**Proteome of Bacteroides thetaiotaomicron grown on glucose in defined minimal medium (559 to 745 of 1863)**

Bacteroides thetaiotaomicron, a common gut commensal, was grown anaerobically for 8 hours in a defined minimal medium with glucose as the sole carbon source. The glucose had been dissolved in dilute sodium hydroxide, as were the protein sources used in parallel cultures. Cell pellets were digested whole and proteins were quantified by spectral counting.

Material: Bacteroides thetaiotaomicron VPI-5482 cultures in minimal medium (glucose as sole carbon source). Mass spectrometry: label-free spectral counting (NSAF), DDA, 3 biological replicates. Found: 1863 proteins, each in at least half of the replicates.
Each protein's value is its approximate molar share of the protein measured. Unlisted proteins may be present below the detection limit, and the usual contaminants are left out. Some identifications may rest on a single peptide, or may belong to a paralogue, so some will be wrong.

rank	gene_name	protein_id	name	amount (ppm)	seen_in
559	BT_0817	Q8A9J8	Lipoprotein	300	3/3
560	BT_1451	Q8A7S3	DUF3575 domain-containing protein	300	3/3
561	BT_4553	Q89Z24	NAD-dependent epimerase/dehydratase	300	3/3
562	BT_1480	Q8A7P4	DUF3805 domain-containing protein	300	3/3
563	BT_1222	Q8A8E5	6-phosphogluconate dehydrogenase, decarboxylating (EC 1.1.1.44)	300	3/3
564	BT_1238	Q8A8C9	Putative RNA binding protein with S1 RNA-binding domain	290	3/3
565	BT_3255	Q8A2Q0	Putative N6-adenine-specific DNA methylase	290	3/3
566	BT_1363	Q8A811	DNA Pol III Epsilon Chain	290	3/3
567	BT_3758	Q8A1A8	Acetylornithine aminotransferase	290	3/3
568	BT_1476	Q8A7P8	Aspartate aminotransferase	290	3/3
569	cysD	Q8AAQ0	Sulfate adenylyltransferase subunit 2	290	3/3
570	BT_0909	Q8A9A6	von Willebrand factor-like, type A	290	3/3
571	BT_2817	Q8A3Y7	Putative TonB-dependent receptor	290	3/3
572	BT_3871	Q8A100	Adenylosuccinate lyase (ASL) (EC 4.3.2.2) (Adenylosuccinase)	290	3/3
573	BT_2033	Q8A653	SusD homolog	280	3/3
574	BT_1812	Q8A6R4	Putative chaperone DnAJ	280	3/3
575	murD	Q8A256	UDP-N-acetylmuramoylalanine--D-glutamate ligase	280	3/3
576	BT_2798	Q8A406	Carboxy-terminal processing protease	280	3/3
577	BT_0406	Q8AAQ8	DUF3618 domain-containing protein	280	3/3
578	BT_1198	Q8A8G9	LemA protein	280	3/3
579	purU	Q8A7Z3	Formyltetrahydrofolate deformylase (EC 3.5.1.10) (Formyl-FH(4) hydrolase)	280	3/3
580	BT_0770	Q8A9P5	YhcH/YjgK/YiaL family protein	280	3/3
581	proC	Q8A1A9	Pyrroline-5-carboxylate reductase (P5C reductase) (P5CR) (EC 1.5.1.2) (PCA reductase)	280	3/3
582	BT_3254	Q8A2Q1	Dipeptidyl peptidase IV	280	3/3
583	udk	Q8ABC6	Uridine kinase (EC 2.7.1.48) (Cytidine monophosphokinase) (Uridine monophosphokinase)	280	3/3
584	prfA	Q8A011	Peptide chain release factor 1	280	3/3
585	BT_0430	Q8AAN4	Indolepyruvate oxidoreductase subunit IorA (IOR) (EC 1.2.7.8) (Indolepyruvate ferredoxin oxidoreductase subunit alpha)	280	3/3
586	BT_3408	Q8A297	SufBD_N domain-containing protein	270	3/3
587	BT_2007	Q8A679	TsaD domain-containing protein	270	3/3
588	BT_0898	Q8A9B7	ATP-dependent Clp protease	270	3/3
589	murE	Q8A254	UDP-N-acetylmuramoyl-L-alanyl-D-glutamate--2,6-diaminopimelate ligase	270	3/3
590	BT_1917	Q8A6G7	Propionyl-CoA carboxylase beta chain	270	3/3
591	BT_4259	Q89ZW2	Carboxy-terminal processing protease	270	3/3
592	secY	Q8A496	Protein translocase subunit SecY	270	3/3
593	BT_3755	Q8A1B1	Acetyl-coenzyme A synthetase	270	3/3
594	BT_4001	Q8A0M0	Putative chromosome partitioning protein parB	270	3/3
595	queF	Q8A7G0	NADPH-dependent 7-cyano-7-deazaguanine reductase	270	3/3
596	hisA	Q8A7Z5	1-(5-phosphoribosyl)-5-[(5-phosphoribosylamino)methylideneamino] imidazole-4-carboxamide isomerase	270	3/3
597	hisF	Q8A7Z6	Imidazole glycerol phosphate synthase subunit HisF	270	3/3
598	pyrK	Q8A9C4	Dihydroorotate dehydrogenase B (NAD(+)), electron transfer subunit (Dihydroorotate oxidase B, electron transfer subunit)	270	3/3
599	BT_1784	Q8A6U2	DUF4286 family protein	270	3/3
600	BT_1924	Q8A6G0	Putative metal-dependent hydrolase	270	3/3
601	BT_0656	Q8AA09	RHS repeat protein	260	3/3
602	BT_2006	Q8A680	DUF4290 domain-containing protein	260	3/3
603	BT_2665	Q8A4D4	TonB	260	2/3
604	fabH1	Q8ABI8	Beta-ketoacyl-[acyl-carrier-protein] synthase III 1	260	3/3
605	BT_1757	Q8A6W9	Fructokinase	260	3/3
606	BT_3648	Q8A1L3	Putative modulator of DNA gyrase	260	3/3
607	fbp	Q8A8D9	Fructose-1,6-bisphosphatase class 3	260	3/3
608	BT_0876	Q8A9D9	Putative deiminase	260	3/3
609	ispG	Q8A4T0	4-hydroxy-3-methylbut-2-en-1-yl diphosphate synthase (flavodoxin)	260	3/3
610	BT_0778	Q8A9N7	Polyphosphate kinase 2-like protein	260	3/3
611	gpmA1	Q8A8R2	2,3-bisphosphoglycerate-dependent phosphoglycerate mutase 1	260	3/3
612	BT_2086	Q8A600	Choloylglycine hydrolase	260	3/3
613	BT_1916	Q8A6G8	Putative methylmalonyl-CoA decarboxylase biotin	260	3/3
614	BT_1811	Q8A6R5	MerR HTH family regulatory protein	250	3/3
615	BT_0177	Q8ABD3	NigD-like protein	250	3/3
616	BT_2630	Q8A4G9	Endo/exonuclease/phosphatase domain-containing protein	250	3/3
617	BT_1069	Q8A8U8	ParB domain-containing protein	250	3/3
618	BT_1242	Q8A8C5	ABC transporter ATP-binding protein	250	3/3
619	BT_1338	Q8A836	dTDP-4-dehydrorhamnose 3,5-epimerase (EC 5.1.3.13) (Thymidine diphospho-4-keto-rhamnose 3,5-epimerase)	250	3/3
620	BT_3129	Q8A326	Putative flagellar motor protein MotB	250	3/3
621	panB	Q8A9W7	3-methyl-2-oxobutanoate hydroxymethyltransferase	250	3/3
622	BT_0346	Q8AAW6	Ribose 5-phosphate isomerase B	250	3/3
623	BT_0820	Q8A9J5	Hydrolase	250	3/3
624	BT_0678	Q8A9Y7	Cation efflux system protein czcC	250	3/3
625	BT_0569	Q8AA96	Putative acylhydrolase	250	3/3
626	trmD	Q8A9C2	tRNA (guanine-N(1)-)-methyltransferase	250	3/3
627	BT_0826	Q8A9I9	Putative FHA domain protein	250	3/3
628	argR	Q8A1A4	Arginine repressor	250	3/3
629	BT_0316	Q8AAZ6	Putative hemin receptor	240	3/3
630	BT_2547	Q8A4Q0	Fe-S metabolism associated SufE	240	3/3
631	BT_2781	Q8A423	Putative mannose-1-phosphate guanylyltransferase	240	3/3
632	BT_2434	Q8A513	Pyridine nucleotide-disulphide oxidoreductase	240	3/3
633	BT_3745	Q8A1C1	PCMD domain-containing protein	240	3/3
634	BT_1058	Q8A8V9	Two-component system sensor histidine kinase	240	3/3
635	BT_2064	Q8A622	DUF4374 domain-containing protein	240	3/3
636	BT_0712	Q8A9V3	ATP synthase epsilon chain	240	3/3
637	BT_1798	Q8A6S8	DUF4925 domain-containing protein	240	3/3
638	BT_4495	Q89Z82	Zn_ribbon_2 domain-containing protein	240	3/3
639	BT_0572	Q8AA93	Acetohydroxyacid synthase small subunit Related	240	3/3
640	menD	Q89YN0	2-succinyl-5-enolpyruvyl-6-hydroxy-3-cyclohexene-1-carboxylate synthase	240	3/3
641	BT_4328	Q89ZP8	Ribosomal RNA small subunit methyltransferase E (EC 2.1.1.193)	240	3/3
642	BT_0644	Q8AA21	Pyruvate, phosphate dikinase (EC 2.7.9.1)	240	3/3
643	BT_3244	Q8A2R1	BACON domain-containing protein	240	3/3
644	BT_3936	Q8A0T5	prephenate dehydratase (EC 4.2.1.51)	240	3/3
645	BT_3714	Q8A1F2	Phospholipid/glycerol acyltransferase	240	3/3
646	BT_1697	Q8A728	Pyruvate carboxylase subunit B	230	3/3
647	BT_3737	Q8A1C9	YtxH domain-containing protein	230	3/3
648	BT_3727	Q8A1D9	DUF6242 domain-containing protein	230	3/3
649	BT_3410	Q8A295	UPF0145 protein BT_3410	230	3/3
650	BT_0658	Q8AA07	Gly-zipper_Omp domain-containing protein	230	3/3
651	BT_0701	Q8A9W4	Putative ATPase/kinase	230	3/3
652	BT_1869	Q877N7	Transposase	230	3/3
653	BT_0903	Q8A9B2	BatE, TRP domain containing protein	230	3/3
654	BT_4367	Q89ZL0	Putative outer membrane protein	230	3/3
655	BT_1693	Q8A732	Periplasmic linker protein, putative multidrug resistance protein	230	3/3
656	BT_1555	Q8A7G9	2-nitropropane dioxygenase-like dioxygenase	230	3/3
657	BT_2688	Q8A4B5	Outer membrane efflux protein	230	3/3
658	BT_4457	Q89ZC0	LUD_dom domain-containing protein	220	3/3
659	ddl	Q8A1F3	D-alanine--D-alanine ligase	220	3/3
660	BT_0954	Q8A963	Putative outer membrane protein	220	3/3
661	rlmH	Q8A7G2	Ribosomal RNA large subunit methyltransferase H	220	3/3
662	pgl	Q8A8E7	6-phosphogluconolactonase (6PGL) (EC 3.1.1.31)	220	3/3
663	ligA	Q8A9C1	DNA ligase	220	3/3
664	BT_0877	Q8A9D8	Ferredoxin domain containing protein	220	3/3
665	BT_4321	Q89ZQ5	3-deoxy-8-phosphooctulonate synthase (EC 2.5.1.55)	220	3/3
666	BT_3942	Q8A0S9	Thioesterase superfamily protein	220	3/3
667	clpX	Q8A128	ATP-dependent Clp protease ATP-binding subunit ClpX	220	3/3
668	BT_0875	Q8A9E0	Beta-ureidopropionase	220	3/3
669	BT_0416	Q8AAP8	Possible sulfotransferase	220	3/3
670	BT_4101	Q8A0C0	Alanine racemase (EC 5.1.1.1)	220	3/3
671	BT_3338	Q8A2G7	AcrB/AcrD family multidrug resistance protein	220	3/3
672	nfo	Q89YT0	Probable endonuclease 4	220	3/3
673	BT_1309	Q8A865	DUF3568 family protein	220	3/3
674	BT_0573	Q8AA92	Lipoprotein protein, putative	220	3/3
675	BT_1350	Q8A824	CDP-glucose 4,6-dehydratase	220	3/3
676	BT_3734	Q8A1D2	Oxidoreductase	220	3/3
677	BT_4556	Q89Z21	NfeD domain-containing protein	220	3/3
678	BT_3306	Q8A2J9	Putative sugar isomerase	220	3/3
679	BT_4456	Q89ZC1	Putative electron transport protein	220	3/3
680	BT_0409	Q8AAQ5	Putative short-chain dehydrogenase	220	3/3
681	BT_0906	Q8A9A9	VWFA domain-containing protein	210	3/3
682	BT_0585	Q8AA80	Flavin reductase-like, FMN-binding	210	3/3
683	BT_0524	Q8AAE1	Putative two-component system response regulator	210	3/3
684	BT_0888	Q8A9C7	AMP nucleosidase	210	3/3
685	BT_4590	Q89YZ0	DUF3276 family protein	210	3/3
686	BT_3117	Q8A338	2-dehydropantoate 2-reductase (EC 1.1.1.169) (Ketopantoate reductase)	210	3/3
687	BT_4587	Q89YZ3	S4 domain-containing protein	210	3/3
688	murG	Q8A258	UDP-N-acetylglucosamine--N-acetylmuramyl-(pentapeptide) pyrophosphoryl-undecaprenol N-acetylglucosamine transferase	210	3/3
689	BT_3879	Q8A0Z2	Putative translation initiation factor SUI1	210	3/3
690	BT_1360	Q8A814	tRNA/rRNA methyltransferase	210	3/3
691	BT_1956	Q8A6C8	Putative cell surface protein	210	3/3
692	BT_3235	Q8A2S0	BACON domain-containing protein	210	3/3
693	BT_0631	Q8AA34	C_GCAxxG_C_C family protein	210	3/3
694	BT_1846	Q8A6N1	Putative dipeptidyl-peptidase III	210	3/3
695	BT_0829	Q8A9I6	UDP-glucose 6-dehydrogenase (EC 1.1.1.22)	210	3/3
696	BT_2816	Q8A3Y8	TPR domain-containing protein	210	3/3
697	BT_4193	Q8A028	Dipeptidyl peptidase IV	210	3/3
698	BT_2035	Q8A651	Putative ABC transporter ATP-binding protein	210	3/3
699	BT_0558	Q8AAA7	Mannose-1-phosphate guanylyltransferase	210	3/3
700	trpD	Q8AAD5	Anthranilate phosphoribosyltransferase	210	3/3
701	BT_0311	Q8AB01	Dihydrolipoamide acetyltransferase component of pyruvate dehydrogenase complex (EC 2.3.1.-)	210	3/3
702	BT_4468	Q89ZA9	Arsenate reductase family protein	200	3/3
703	lepA	Q8AA33	Elongation factor 4	200	3/3
704	BT_3743	Q8A1C3	DUF5018 domain-containing protein	200	3/3
705	BT_2380	Q8A562	Putative oxidoreductase	200	3/3
706	BT_0577	Q8AA88	LysM-repeat protein	200	3/3
707	BT_3837	Q8A134	ABC transporter ATP-binding protein	200	3/3
708	BT_3850	Q8A121	DUF4038 domain-containing protein	200	3/3
709	BT_0250	Q8AB61	Dihydroorotase (DHOase)	200	3/3
710	BT_3336	Q8A2G9	UDP-N-acetylglucosamine acetyltransferase	200	3/3
711	BT_2760	Q8A443	Corrinoid adenosyltransferase	200	3/3
712	BT_3323	Q8A2I2	DUF4348 domain-containing protein	200	3/3
713	BT_1549	Q8A7H5	Dipeptidase (EC 3.4.-.-)	200	3/3
714	BT_0697	Q8A9W8	Putative phosphatase/phosphohexomutase	200	3/3
715	proA	Q8A1E8	Gamma-glutamyl phosphate reductase	200	3/3
716	BT_0828	Q8A9I7	dTDP-4-dehydrorhamnose 3,5-epimerase (EC 5.1.3.13) (Thymidine diphospho-4-keto-rhamnose 3,5-epimerase)	200	3/3
717	BT_2071	Q8A615	Isocitrate dehydrogenase	200	3/3
718	BT_2144	Q8A5U4	Putative oxidoreductase	200	3/3
719	BT_1408	Q8A7W6	Tricorn protease homolog (EC 3.4.21.-)	200	3/3
720	hisG	Q8ABB0	ATP phosphoribosyltransferase	200	3/3
721	BT_2142	Q8A5U6	MlaD domain-containing protein	200	3/3
722	BT_2212	Q8A5M6	Magnesium chelatase, subunit I, putative ATPase	200	3/3
723	BT_1491	Q8A7N3	DUF4465 domain-containing protein	200	3/3
724	BT_3689	Q8A1H2	LPG_synthase_C domain-containing protein	200	3/3
725	BT_4649	Q89YT2	DUF4890 domain-containing protein	200	3/3
726	dnaJ	Q8A8C3	Chaperone protein DnaJ	200	3/3
727	pyrD	Q8A9C3	Dihydroorotate dehydrogenase B (NAD(+)), catalytic subunit	200	3/3
728	BT_0730	Q8A9T5	Putative mRNA-binding protein	190	3/3
729	BT_1226	Q8A8E1	Putative long-chain-fatty-acid--CoA ligase	190	3/3
730	pepT	Q89YZ7	Peptidase T	190	3/3
731	BT_1976a	E7MCA5	Putative lipoprotein	190	3/3
732	BT_1895	Q8A6I9	DUF4430 domain-containing protein	190	3/3
733	mscL	Q89ZV7	Large-conductance mechanosensitive channel	190	3/3
734	BT_3551	Q8A1V7	Putative zinc protease	190	3/3
735	BT_3003	Q8A3F1	Toll-Interleukin receptor	190	3/3
736	BT_3725	Q8A1E1	Putative outer membrane protein	190	3/3
737	BT_3398	Q8A2A7	Putative lipoprotein	190	3/3
738	BT_3920	Q8A0V1	Putative tansport related protein	190	3/3
739	BT_1317	Q8A857	Riboflavin synthase alpha chain	190	3/3
740	BT_0923	Q8A994	Putative periplasmic protein	190	3/3
741	purE	Q8A4S9	N5-carboxyaminoimidazole ribonucleotide mutase (N5-CAIR mutase) (EC 5.4.99.18) (5-(carboxyamino)imidazole ribonucleotide mutase)	190	3/3
742	kdsB	Q8A9S0	3-deoxy-manno-octulosonate cytidylyltransferase	190	3/3
743	BT_3319	Q8A2I6	Signal peptidase I (EC 3.4.21.89)	190	3/3
744	BT_0643	Q8AA22	Uncharacterized RNA methyltransferase BT_0643	190	3/3
745	BT_0417	Q8AAP7	PCMD domain-containing protein	190	3/3